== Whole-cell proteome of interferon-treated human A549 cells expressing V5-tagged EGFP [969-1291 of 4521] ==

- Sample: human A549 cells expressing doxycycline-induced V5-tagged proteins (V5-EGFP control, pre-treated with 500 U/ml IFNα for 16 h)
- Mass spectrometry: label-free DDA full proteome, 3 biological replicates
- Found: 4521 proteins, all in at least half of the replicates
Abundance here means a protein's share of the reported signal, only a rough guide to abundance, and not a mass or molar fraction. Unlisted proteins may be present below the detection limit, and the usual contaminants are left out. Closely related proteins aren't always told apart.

Rank,Gene name,Protein id,Description,Share (%),Found in
969,PABPN1/BCL2L2,Q86U42,Polyadenylate-binding protein 2,0.016,3/3
970,ERO1A,Q96HE7,ERO1-like protein alpha,0.016,3/3
971,NOP56,O00567,Nucleolar protein 56,0.016,3/3
972,MARK3,P27448,MAP/microtubule affinity-regulating kinase 3,0.016,2/3
973,H1-4,P10412,Histone H1.4,0.016,2/3
974,PSMD10,O75832,26S proteasome non-ATPase regulatory subunit 10,0.016,3/3
975,USP14,P54578,Ubiquitin carboxyl-terminal hydrolase 14,0.016,3/3
976,NUCB1,Q02818,Nucleobindin-1,0.016,3/3
977,BYSL,Q13895,Bystin,0.016,3/3
978,TMEM109,Q9BVC6,Voltage-gated monoatomic cation channel TMEM109,0.016,3/3
979,LPP,Q93052,Lipoma-preferred partner,0.016,3/3
980,TPR,P12270,Nucleoprotein TPR,0.016,3/3
981,SF3B6,Q9Y3B4,Splicing factor 3B subunit 6,0.016,3/3
982,ABCE1,P61221,ATP-binding cassette sub-family E member 1,0.016,3/3
983,JUP,P14923,Junction plakoglobin,0.016,3/3
984,CERS2,Q96G23,Ceramide synthase 2,0.016,3/3
985,PSMD14,O00487,26S proteasome non-ATPase regulatory subunit 14,0.016,3/3
986,AIMP1,Q12904,Aminoacyl tRNA synthase complex-interacting multifunctional protein 1,0.016,3/3
987,NUDT21,O43809,Cleavage and polyadenylation specificity factor subunit 5,0.016,3/3
988,ATP1B1,P05026,Sodium/potassium-transporting ATPase subunit beta-1,0.016,3/3
989,ATXN2L,Q8WWM7,Ataxin-2-like protein,0.016,3/3
990,HYOU1,Q9Y4L1,Hypoxia up-regulated protein 1,0.016,3/3
991,HADH,Q16836,"Hydroxyacyl-coenzyme A dehydrogenase, mitochondrial",0.016,3/3
992,FARSB,Q9NSD9,Phenylalanine--tRNA ligase beta subunit,0.016,3/3
993,ATL3,Q6DD88,Atlastin-3,0.016,3/3
994,PSMD4,P55036,26S proteasome non-ATPase regulatory subunit 4,0.016,3/3
995,VPS26A,O75436,Vacuolar protein sorting-associated protein 26A,0.016,3/3
996,LRRFIP1,Q32MZ4,Leucine-rich repeat flightless-interacting protein 1,0.016,3/3
997,API5,Q9BZZ5,Apoptosis inhibitor 5,0.016,3/3
998,SMC1A,Q14683,Structural maintenance of chromosomes protein 1A,0.016,3/3
999,ARF5,P84085,ADP-ribosylation factor 5,0.016,3/3
1000,ADSS2,P30520,Adenylosuccinate synthetase isozyme 2,0.016,3/3
1001,PMM2,O15305,Phosphomannomutase 2,0.016,3/3
1002,SNRPA1,P09661,U2 small nuclear ribonucleoprotein A',0.016,3/3
1003,MARCKSL1,P49006,MARCKS-related protein,0.016,3/3
1004,NANS,Q9NR45,N-acetylneuraminate-9-phosphate synthase,0.016,3/3
1005,BAG2,O95816,BAG family molecular chaperone regulator 2,0.016,3/3
1006,PLS1,Q14651,Plastin-1,0.016,3/3
1007,CAPN1,P07384,Calpain-1 catalytic subunit,0.016,3/3
1008,LAMP1,P11279,Lysosome-associated membrane glycoprotein 1,0.016,3/3
1009,TUBB4A,P04350,Tubulin beta-4A chain,0.016,3/3
1010,ECPAS,Q5VYK3,Proteasome adapter and scaffold protein ECM29,0.016,3/3
1011,MARS1,P56192,"Methionine--tRNA ligase, cytoplasmic",0.016,3/3
1012,ADK,P55263,Adenosine kinase,0.016,3/3
1013,TXNL1,O43396,Thioredoxin-like protein 1,0.015,3/3
1014,DSP,P15924,Desmoplakin,0.015,3/3
1015,TTN,Q8WZ42,Titin,0.015,3/3
1016,IARS2,Q9NSE4,"Isoleucine--tRNA ligase, mitochondrial",0.015,3/3
1017,GNG5,P63218,Guanine nucleotide-binding protein G(I)/G(S)/G(O) subunit gamma-5,0.015,3/3
1018,TOMM5,Q8N4H5,Mitochondrial import receptor subunit TOM5 homolog,0.015,2/3
1019,DPY30,Q9C005,Protein dpy-30 homolog,0.015,3/3
1020,VASP,P50552,Vasodilator-stimulated phosphoprotein,0.015,3/3
1021,CTNND1,O60716,Catenin delta-1,0.015,3/3
1022,GNAS,P63092,Guanine nucleotide-binding protein G(s) subunit alpha isoforms short,0.015,3/3
1023,ATP5F1EP2/ATP5F1E,Q5VTU8,"ATP synthase subunit epsilon-like protein, mitochondrial",0.015,3/3
1024,ISG20,Q96AZ6,Interferon-stimulated gene 20 kDa protein,0.015,3/3
1025,ARL6IP5,O75915,PRA1 family protein 3,0.015,3/3
1026,DENR,O43583,Density-regulated protein,0.015,3/3
1027,RBM39,Q14498,RNA-binding protein 39,0.015,3/3
1028,MT-CO1,P00395,Cytochrome c oxidase subunit 1,0.015,3/3
1029,PSMB9,P28065,Proteasome subunit beta type-9,0.015,3/3
1030,PPP3CA,Q08209,Protein phosphatase 3 catalytic subunit alpha,0.015,3/3
1031,SUCLG2,Q96I99,"Succinate--CoA ligase [GDP-forming] subunit beta, mitochondrial",0.015,3/3
1032,HARS1,P12081,"Histidine--tRNA ligase, cytoplasmic",0.015,3/3
1033,MCTS1,Q9ULC4,Malignant T-cell-amplified sequence 1,0.015,3/3
1034,VAMP5,O95183,Vesicle-associated membrane protein 5,0.015,3/3
1035,IFIT2,P09913,Interferon-induced protein with tetratricopeptide repeats 2,0.015,3/3
1036,ASNS,P08243,Asparagine synthetase [glutamine-hydrolyzing],0.015,3/3
1037,TM9SF2,Q99805,Transmembrane 9 superfamily member 2,0.015,3/3
1038,PDCD10,Q9BUL8,Programmed cell death protein 10,0.015,3/3
1039,CCDC47,Q96A33,PAT complex subunit CCDC47,0.015,3/3
1040,SNX12,Q9UMY4,Sorting nexin-12,0.015,3/3
1041,TECR,Q9NZ01,Very-long-chain enoyl-CoA reductase,0.015,3/3
1042,WDR43,Q15061,WD repeat-containing protein 43,0.015,3/3
1043,STOM,P27105,Stomatin,0.015,3/3
1044,PITRM1,Q5JRX3,"Presequence protease, mitochondrial",0.015,3/3
1045,SARNP,P82979,SAP domain-containing ribonucleoprotein,0.015,3/3
1046,EMD,P50402,Emerin,0.015,3/3
1047,ANXA13,P27216,Annexin A13,0.015,3/3
1048,CALD1,Q05682,Caldesmon,0.015,3/3
1049,CSNK2B,P67870,Casein kinase II subunit beta,0.015,3/3
1050,LBR,Q14739,Delta(14)-sterol reductase LBR,0.015,3/3
1051,ALDH18A1,P54886,Delta-1-pyrroline-5-carboxylate synthase,0.015,3/3
1052,LGALS3BP,Q08380,Galectin-3-binding protein,0.015,3/3
1053,SRI,P30626,Sorcin,0.015,3/3
1054,PNN,Q9H307,Pinin,0.015,3/3
1055,TWF1,Q12792,Twinfilin-1,0.015,3/3
1056,OCIAD2,Q56VL3,OCIA domain-containing protein 2,0.015,3/3
1057,PES1,O00541,Pescadillo homolog,0.015,3/3
1058,CARS1,P49589,"Cysteine--tRNA ligase, cytoplasmic",0.015,3/3
1059,PPP2R2A,P63151,Serine/threonine-protein phosphatase 2A 55 kDa regulatory subunit B alpha isoform,0.015,3/3
1060,IDE,P14735,Insulin-degrading enzyme,0.015,3/3
1061,ATG5,Q9H1Y0,Autophagy protein 5,0.015,3/3
1062,CNPY2,Q9Y2B0,Protein canopy homolog 2,0.015,3/3
1063,HYPK,Q9NX55,Huntingtin-interacting protein K,0.015,3/3
1064,DHX16,O60231,Pre-mRNA-splicing factor ATP-dependent RNA helicase DHX16,0.014,3/3
1065,TRIM16,O95361,Tripartite motif-containing protein 16,0.014,3/3
1066,DKC1,O60832,H/ACA ribonucleoprotein complex subunit DKC1,0.014,3/3
1067,PSPH,P78330,Phosphoserine phosphatase,0.014,3/3
1068,ALCAM,Q13740,CD166 antigen,0.014,3/3
1069,PDHA1,P08559,"Pyruvate dehydrogenase E1 component subunit alpha, somatic form, mitochondrial",0.014,3/3
1070,ACO1,P21399,Cytoplasmic aconitate hydratase,0.014,3/3
1071,MAP2K1,Q02750,Dual specificity mitogen-activated protein kinase kinase 1,0.014,3/3
1072,VAPB,O95292,Vesicle-associated membrane protein-associated protein B/C,0.014,3/3
1073,LARP1,Q6PKG0,La-related protein 1,0.014,3/3
1074,MAP7,Q14244,Ensconsin,0.014,3/3
1075,PFDN1,O60925,Prefoldin subunit 1,0.014,3/3
1076,PRPF8,Q6P2Q9,Pre-mRNA-processing-splicing factor 8,0.014,3/3
1077,FKBP2,P26885,Peptidyl-prolyl cis-trans isomerase FKBP2,0.014,3/3
1078,ALDH9A1,P49189,4-trimethylaminobutyraldehyde dehydrogenase,0.014,3/3
1079,ACSL3,O95573,Fatty acid CoA ligase Acsl3,0.014,3/3
1080,GRPEL1,Q9HAV7,"GrpE protein homolog 1, mitochondrial",0.014,3/3
1081,SDHB,P21912,"Succinate dehydrogenase [ubiquinone] iron-sulfur subunit, mitochondrial",0.014,3/3
1082,CPNE3,O75131,Copine-3,0.014,3/3
1083,NHERF1,O14745,Na(+)/H(+) exchange regulatory cofactor NHE-RF1,0.014,3/3
1084,NUP62,P37198,Nuclear pore glycoprotein p62,0.014,3/3
1085,MTHFD2,P13995,"Bifunctional methylenetetrahydrofolate dehydrogenase/cyclohydrolase, mitochondrial",0.014,3/3
1086,ERGIC1,Q969X5,Endoplasmic reticulum-Golgi intermediate compartment protein 1,0.014,3/3
1087,COPE,O14579,Coatomer subunit epsilon,0.014,3/3
1088,COASY,Q13057,Bifunctional coenzyme A synthase,0.014,3/3
1089,UBE2S,Q16763,Ubiquitin-conjugating enzyme E2 S,0.014,3/3
1090,CYRIB,Q9NUQ9,CYFIP-related Rac1 interactor B,0.014,3/3
1091,ARPP19,P56211,cAMP-regulated phosphoprotein 19,0.014,3/3
1092,CLPTM1,O96005,Putative lipid scramblase CLPTM1,0.014,3/3
1093,ACO2,Q99798,"Aconitate hydratase, mitochondrial",0.014,3/3
1094,HP1BP3,Q5SSJ5,Heterochromatin protein 1-binding protein 3,0.014,3/3
1095,CNN3,Q15417,Calponin-3,0.014,3/3
1096,MKI67,P46013,Proliferation marker protein Ki-67,0.014,3/3
1097,GORASP2,Q9H8Y8,Golgi reassembly-stacking protein 2,0.014,3/3
1098,UBL5,Q9BZL1,Ubiquitin-like protein 5,0.014,3/3
1099,ENOPH1,Q9UHY7,Enolase-phosphatase E1,0.014,3/3
1100,NDUFS6,O75380,"NADH dehydrogenase [ubiquinone] iron-sulfur protein 6, mitochondrial",0.014,3/3
1101,CPSF6,Q16630,Cleavage and polyadenylation specificity factor subunit 6,0.014,3/3
1102,RABGGTA,Q92696,Geranylgeranyl transferase type-2 subunit alpha,0.014,3/3
1103,AGPS,O00116,"Alkyldihydroxyacetonephosphate synthase, peroxisomal",0.014,3/3
1104,ARL6IP1,Q15041,ADP-ribosylation factor-like protein 6-interacting protein 1,0.014,3/3
1105,NIPSNAP2,O75323,Protein NipSnap homolog 2,0.014,3/3
1106,PSMD3,O43242,26S proteasome non-ATPase regulatory subunit 3,0.014,3/3
1107,VARS1,P26640,Valine--tRNA ligase,0.014,3/3
1108,FXR1,P51114,RNA-binding protein FXR1,0.014,3/3
1109,SYPL1,Q16563,Synaptophysin-like protein 1,0.014,3/3
1110,NIBAN2,Q96TA1,Protein Niban 2,0.014,3/3
1111,CDKN2AIPNL,Q96HQ2,CDKN2AIP N-terminal-like protein,0.014,3/3
1112,BAIAP2L1,Q9UHR4,BAR/IMD domain-containing adapter protein 2-like 1,0.014,3/3
1113,FIS1,Q9Y3D6,Mitochondrial fission 1 protein,0.014,3/3
1114,IFIH1,Q9BYX4,Interferon-induced helicase C domain-containing protein 1,0.014,3/3
1115,EGFR,P00533,Epidermal growth factor receptor,0.014,3/3
1116,NDUFA5,Q16718,NADH dehydrogenase [ubiquinone] 1 alpha subcomplex subunit 5,0.014,3/3
1117,IREB2,P48200,Iron-responsive element-binding protein 2,0.014,3/3
1118,CCAR2,Q8N163,Cell cycle and apoptosis regulator protein 2,0.014,3/3
1119,HDAC7,Q8WUI4,Histone deacetylase 7,0.014,3/3
1120,SLC35F6,Q8N357,Solute carrier family 35 member F6,0.014,3/3
1121,FARSA,Q9Y285,Phenylalanine--tRNA ligase alpha subunit,0.014,3/3
1122,FUBP3,Q96I24,Far upstream element-binding protein 3,0.014,3/3
1123,SRSF9,Q13242,Serine/arginine-rich splicing factor 9,0.014,3/3
1124,SEC61G,P60059,Protein transport protein Sec61 subunit gamma,0.014,3/3
1125,SRRM2,Q9UQ35,Serine/arginine repetitive matrix protein 2,0.014,3/3
1126,HEXIM1,O94992,Protein HEXIM1,0.014,3/3
1127,POLR2C,P19387,DNA-directed RNA polymerase II subunit RPB3,0.014,3/3
1128,PCNP,Q8WW12,PEST proteolytic signal-containing nuclear protein,0.014,3/3
1129,PDHB,P11177,"Pyruvate dehydrogenase E1 component subunit beta, mitochondrial",0.014,3/3
1130,NAA10,P41227,N-alpha-acetyltransferase 10,0.014,3/3
1131,TIPRL,O75663,TIP41-like protein,0.014,3/3
1132,SEC23A,Q15436,Protein transport protein Sec23A,0.014,3/3
1133,GTF2I,P78347,General transcription factor II-I,0.014,3/3
1134,SPCS2,Q15005,Signal peptidase complex subunit 2,0.014,3/3
1135,MPRIP,Q6WCQ1,Myosin phosphatase Rho-interacting protein,0.013,3/3
1136,DCTN2,Q13561,Dynactin subunit 2,0.013,3/3
1137,ZC3HAV1,Q7Z2W4,Zinc finger CCCH-type antiviral protein 1,0.013,3/3
1138,PABPC4,Q13310,Polyadenylate-binding protein 4,0.013,3/3
1139,NDUFS1,P28331,"NADH-ubiquinone oxidoreductase 75 kDa subunit, mitochondrial",0.013,3/3
1140,SAMHD1,Q9Y3Z3,Deoxynucleoside triphosphate triphosphohydrolase SAMHD1,0.013,3/3
1141,SUMO1,P63165,Small ubiquitin-related modifier 1,0.013,3/3
1142,TAP2,Q03519,Antigen peptide transporter 2,0.013,3/3
1143,GRB2,P62993,Growth factor receptor-bound protein 2,0.013,3/3
1144,IGF2BP3,O00425,Insulin-like growth factor 2 mRNA-binding protein 3,0.013,3/3
1145,UNC45A,Q9H3U1,Protein unc-45 homolog A,0.013,3/3
1146,CLIC4,Q9Y696,Chloride intracellular channel protein 4,0.013,3/3
1147,SEPTIN11,Q9NVA2,Septin-11,0.013,3/3
1148,ERLIN2,O94905,Erlin-2,0.013,3/3
1149,SF3A1,Q15459,Splicing factor 3A subunit 1,0.013,3/3
1150,RRM2,P31350,Ribonucleoside-diphosphate reductase subunit M2,0.013,3/3
1151,CHMP4B,Q9H444,Charged multivesicular body protein 4b,0.013,3/3
1152,ACAA2,P42765,"3-ketoacyl-CoA thiolase, mitochondrial",0.013,3/3
1153,PPA2,Q9H2U2,"Inorganic pyrophosphatase 2, mitochondrial",0.013,3/3
1154,SCP2,P22307,Sterol carrier protein 2,0.013,3/3
1155,MIX23,Q4VC31,Protein MIX23,0.013,3/3
1156,QARS1,P47897,Glutamine--tRNA ligase,0.013,3/3
1157,TWF2,Q6IBS0,Twinfilin-2,0.013,3/3
1158,NDUFS4,O43181,"NADH dehydrogenase [ubiquinone] iron-sulfur protein 4, mitochondrial",0.013,3/3
1159,UQCR10,Q9UDW1,Cytochrome b-c1 complex subunit 9,0.013,3/3
1160,HTATIP2,Q9BUP3,Protein HTATIP2,0.013,3/3
1161,PNPO,Q9NVS9,Pyridoxine-5'-phosphate oxidase,0.013,3/3
1162,SMS,P52788,Spermine synthase,0.013,3/3
1163,MYO5C,Q9NQX4,Unconventional myosin-Vc,0.013,3/3
1164,SIPA1L3,O60292,Signal-induced proliferation-associated 1-like protein 3,0.013,3/3
1165,FDXR,P22570,"NADPH:adrenodoxin oxidoreductase, mitochondrial",0.013,3/3
1166,ZYX,Q15942,Zyxin,0.013,3/3
1167,UBAP2L,Q14157,Ubiquitin-associated protein 2-like,0.013,3/3
1168,CD99,P14209,CD99 antigen,0.013,3/3
1169,PGM1,P36871,Phosphoglucomutase-1,0.013,3/3
1170,LONP1,P36776,"Lon protease homolog, mitochondrial",0.013,3/3
1171,SEC13,P55735,Protein SEC13 homolog,0.013,3/3
1172,NIT2,Q9NQR4,Omega-amidase NIT2,0.013,3/3
1173,HSD17B12,Q53GQ0,Very-long-chain 3-oxoacyl-CoA reductase,0.013,3/3
1174,LRRC47,Q8N1G4,Leucine-rich repeat-containing protein 47,0.013,3/3
1175,DNAJB11,Q9UBS4,DnaJ homolog subfamily B member 11,0.013,3/3
1176,OXLD1,Q5BKU9,Oxidoreductase-like domain-containing protein 1,0.013,3/3
1177,ABCC1,P33527,Multidrug resistance-associated protein 1,0.013,3/3
1178,FADS2,O95864,Acyl-CoA 6-desaturase,0.013,3/3
1179,COPZ1,P61923,Coatomer subunit zeta-1,0.013,3/3
1180,PRMT5,O14744,Protein arginine N-methyltransferase 5,0.013,3/3
1181,DBN1,Q16643,Drebrin,0.013,3/3
1182,RTN1,Q16799,Reticulon-1,0.013,3/3
1183,BRIX1,Q8TDN6,Ribosome biogenesis protein BRX1 homolog,0.013,3/3
1184,ABCF2,Q9UG63,ATP-binding cassette sub-family F member 2,0.013,3/3
1185,DECR1,Q16698,"2,4-dienoyl-CoA reductase [(3E)-enoyl-CoA-producing], mitochondrial",0.013,3/3
1186,PPME1,Q9Y570,Protein phosphatase methylesterase 1,0.013,3/3
1187,UFM1,P61960,Ubiquitin-fold modifier 1,0.013,3/3
1188,TUBB6,Q9BUF5,Tubulin beta-6 chain,0.013,3/3
1189,CLTB,P09497,Clathrin light chain B,0.013,3/3
1190,PIN4,Q9Y237,Peptidyl-prolyl cis-trans isomerase NIMA-interacting 4,0.013,3/3
1191,SRP9,P49458,Signal recognition particle 9 kDa protein,0.013,3/3
1192,PGAM5,Q96HS1,"Serine/threonine-protein phosphatase PGAM5, mitochondrial",0.013,3/3
1193,EHD2,Q9NZN4,EH domain-containing protein 2,0.013,3/3
1194,CLINT1,Q14677,Clathrin interactor 1,0.013,3/3
1195,NSUN2,Q08J23,RNA cytosine C(5)-methyltransferase NSUN2,0.013,3/3
1196,SULT1A4/SULT1A3,P0DMN0,Sulfotransferase 1A4,0.012,3/3
1197,SUGT1,Q9Y2Z0,Protein SGT1 homolog,0.012,3/3
1198,COPS3,Q9UNS2,COP9 signalosome complex subunit 3,0.012,3/3
1199,PAFAH1B1,P43034,Platelet-activating factor acetylhydrolase IB subunit beta,0.012,3/3
1200,GSS,P48637,Glutathione synthetase,0.012,3/3
1201,GSN,P06396,Gelsolin,0.012,3/3
1202,ADISSP,Q9GZN8,Adipose-secreted signaling protein,0.012,3/3
1203,MRPS9,P82933,Small ribosomal subunit protein uS9m,0.012,3/3
1204,CAT,P04040,Catalase,0.012,3/3
1205,METAP1,P53582,Methionine aminopeptidase 1,0.012,3/3
1206,CBX5,P45973,Chromobox protein homolog 5,0.012,3/3
1207,CIAPIN1,Q6FI81,Anamorsin,0.012,3/3
1208,HSD17B4,P51659,Peroxisomal multifunctional enzyme type 2,0.012,3/3
1209,TSPAN3,O60637,Tetraspanin-3,0.012,3/3
1210,DDX6,P26196,Probable ATP-dependent RNA helicase DDX6,0.012,3/3
1211,NT5C3A,Q9H0P0,Cytosolic 5'-nucleotidase 3A,0.012,3/3
1212,EPB41L1,Q9H4G0,Band 4.1-like protein 1,0.012,3/3
1213,NOP58,Q9Y2X3,Nucleolar protein 58,0.012,3/3
1214,TP53I3,Q53FA7,Quinone oxidoreductase PIG3,0.012,3/3
1215,UQCRB,P14927,Cytochrome b-c1 complex subunit 7,0.012,3/3
1216,SLC2A1,P11166,"Solute carrier family 2, facilitated glucose transporter member 1",0.012,3/3
1217,DUSP3,P51452,Dual specificity protein phosphatase 3,0.012,3/3
1218,NIPSNAP1,Q9BPW8,Protein NipSnap homolog 1,0.012,3/3
1219,TSPO,P30536,Translocator protein,0.012,3/3
1220,DDX42,Q86XP3,ATP-dependent RNA helicase DDX42,0.012,3/3
1221,LETM1,O95202,Mitochondrial proton/calcium exchanger protein,0.012,3/3
1222,SRP68,Q9UHB9,Signal recognition particle subunit SRP68,0.012,3/3
1223,IFIT5,Q13325,Interferon-induced protein with tetratricopeptide repeats 5,0.012,3/3
1224,NDUFV2,P19404,"NADH dehydrogenase [ubiquinone] flavoprotein 2, mitochondrial",0.012,3/3
1225,LSM8,O95777,U6 snRNA-associated Sm-like protein LSm8,0.012,3/3
1226,HSPBP1,Q9NZL4,Hsp70-binding protein 1,0.012,3/3
1227,CEACAM6,P40199,Cell adhesion molecule CEACAM6,0.012,3/3
1228,SEC22B,O75396,Vesicle-trafficking protein SEC22b,0.012,3/3
1229,NDUFV1,P49821,"NADH dehydrogenase [ubiquinone] flavoprotein 1, mitochondrial",0.012,3/3
1230,SRP72,O76094,Signal recognition particle subunit SRP72,0.012,3/3
1231,NDUFA9,Q16795,"NADH dehydrogenase [ubiquinone] 1 alpha subcomplex subunit 9, mitochondrial",0.012,3/3
1232,SERPINB6,P35237,Serpin B6,0.012,3/3
1233,PSPC1,Q8WXF1,Paraspeckle component 1,0.012,3/3
1234,NT5C2,P49902,Cytosolic purine 5'-nucleotidase,0.012,3/3
1235,OVCA2,Q8WZ82,Esterase OVCA2,0.012,3/3
1236,SHTN1,A0MZ66,Shootin-1,0.012,3/3
1237,LARS1,Q9P2J5,"Leucine--tRNA ligase, cytoplasmic",0.012,3/3
1238,NAT10,Q9H0A0,RNA cytidine acetyltransferase,0.012,3/3
1239,HIBADH,P31937,"3-hydroxyisobutyrate dehydrogenase, mitochondrial",0.012,3/3
1240,UBFD1,O14562,Ubiquitin domain-containing protein UBFD1,0.012,3/3
1241,SLC25A11,Q02978,Mitochondrial 2-oxoglutarate/malate carrier protein,0.012,3/3
1242,CBX1,P83916,Chromobox protein homolog 1,0.012,3/3
1243,SYAP1,Q96A49,Synapse-associated protein 1,0.012,3/3
1244,GFM1,Q96RP9,"Elongation factor G, mitochondrial",0.012,3/3
1245,SLC25A1,P53007,"Tricarboxylate transport protein, mitochondrial",0.012,3/3
1246,RAB18,Q9NP72,Ras-related protein Rab-18,0.012,3/3
1247,SORD,Q00796,Sorbitol dehydrogenase,0.012,3/3
1248,UQCRH/UQCRHL,P07919,"Cytochrome b-c1 complex subunit 6, mitochondrial",0.012,3/3
1249,ANXA6,P08133,Annexin A6,0.012,3/3
1250,BTF3L4,Q96K17,Transcription factor BTF3 homolog 4,0.012,3/3
1251,DYNLRB1,Q9NP97,Dynein light chain roadblock-type 1,0.012,3/3
1252,DNAJC9,Q8WXX5,DnaJ homolog subfamily C member 9,0.012,3/3
1253,UBQLN1,Q9UMX0,Ubiquilin-1,0.012,3/3
1254,NDUFB11,Q9NX14,"NADH dehydrogenase [ubiquinone] 1 beta subcomplex subunit 11, mitochondrial",0.012,3/3
1255,LIN7C,Q9NUP9,Protein lin-7 homolog C,0.012,3/3
1256,NUFIP2,Q7Z417,FMR1-interacting protein NUFIP2,0.012,3/3
1257,NCEH1,Q6PIU2,Neutral cholesterol ester hydrolase 1,0.012,3/3
1258,POLR2E,P19388,"DNA-directed RNA polymerases I, II, and III subunit RPABC1",0.012,3/3
1259,SCAMP3,O14828,Secretory carrier-associated membrane protein 3,0.012,3/3
1260,BAG3,O95817,BAG family molecular chaperone regulator 3,0.012,3/3
1261,GTPBP4,Q9BZE4,GTP-binding protein 4,0.012,3/3
1262,HSPA12A,O43301,Heat shock 70 kDa protein 12A,0.012,2/3
1263,NUP93,Q8N1F7,Nuclear pore complex protein Nup93,0.012,3/3
1264,BZW2,Q9Y6E2,eIF5-mimic protein 1,0.012,3/3
1265,CHMP4A,Q9BY43,Charged multivesicular body protein 4a,0.011,3/3
1266,CCAR1,Q8IX12,Cell division cycle and apoptosis regulator protein 1,0.011,3/3
1267,MID1,O15344,E3 ubiquitin-protein ligase Midline-1,0.011,3/3
1268,MOB1A,Q9H8S9,MOB kinase activator 1A,0.011,3/3
1269,BID,P55957,BH3-interacting domain death agonist,0.011,3/3
1270,DCTN1,Q14203,Dynactin subunit 1,0.011,3/3
1271,ARL3,P36405,ADP-ribosylation factor-like protein 3,0.011,3/3
1272,RPA1,P27694,Replication protein A 70 kDa DNA-binding subunit,0.011,3/3
1273,CHMP2A,O43633,Charged multivesicular body protein 2a,0.011,3/3
1274,DNAJC8,O75937,DnaJ homolog subfamily C member 8,0.011,3/3
1275,U2SURP,O15042,U2 snRNP-associated SURP motif-containing protein,0.011,3/3
1276,LANCL1,O43813,Glutathione S-transferase LANCL1,0.011,3/3
1277,ENY2,Q9NPA8,Transcription and mRNA export factor ENY2,0.011,3/3
1278,CRK,P46108,Adapter molecule crk,0.011,3/3
1279,GBA1,P04062,Lysosomal acid glucosylceramidase,0.011,3/3
1280,AK4,P27144,"Adenylate kinase 4, mitochondrial",0.011,3/3
1281,CHMP5,Q9NZZ3,Charged multivesicular body protein 5,0.011,3/3
1282,CUTA,O60888,Protein CutA,0.011,3/3
1283,NPTN,Q9Y639,Neuroplastin,0.011,3/3
1284,VBP1,P61758,Prefoldin subunit 3,0.011,3/3
1285,MYL1/MYL3,P05976,"Myosin light chain 1/3, skeletal muscle isoform",0.011,3/3
1286,TRIR,Q9BQ61,Telomerase RNA component interacting RNase,0.011,3/3
1287,ABRACL,Q9P1F3,Costars family protein ABRACL,0.011,3/3
1288,COA3,Q9Y2R0,"Cytochrome c oxidase assembly factor 3 homolog, mitochondrial",0.011,3/3
1289,HECTD1,Q9ULT8,E3 ubiquitin-protein ligase HECTD1,0.011,3/3
1290,NAA15,Q9BXJ9,"N-alpha-acetyltransferase 15, NatA auxiliary subunit",0.011,3/3
1291,OAT,P04181,"Ornithine aminotransferase, mitochondrial",0.011,3/3